## STMND1 – Stathmin domain-containing protein 1, Homo sapiens

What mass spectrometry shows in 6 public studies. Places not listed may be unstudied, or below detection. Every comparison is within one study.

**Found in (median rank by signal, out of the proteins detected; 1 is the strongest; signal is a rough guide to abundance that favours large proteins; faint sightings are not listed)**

• bronchoalveolar lavage fluid	rank 1800 of 3300 (2 studies, 1200 to 2400)
• nasal epithelium ALI culture	rank 2800 of 4300 (1 study)
• nasal epithelium ALI culture (Homo sapiens with Severe acute respiratory syndrome coronavirus 2)	rank 3000 of 4300 (1 study)

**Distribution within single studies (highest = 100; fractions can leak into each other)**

• HCC1419 cells 100, T47D cells 19, BT-20 cells 13, MCF7 cells 11, down to CAL-51 cells 9
• SUM185PE cells 100, HCC1599 cells 38, MDA-MB-468 cells 37, MDA-MB-453 cells 22, down to BT-549 cells 18

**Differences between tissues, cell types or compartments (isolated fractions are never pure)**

• FOXJ1-positive vs FOXJ1-negative epithelium, in laser-microdissected epithelial cells from human fallopian tube lesions and high-grade serous carcinoma: 1.8-fold higher (n=25)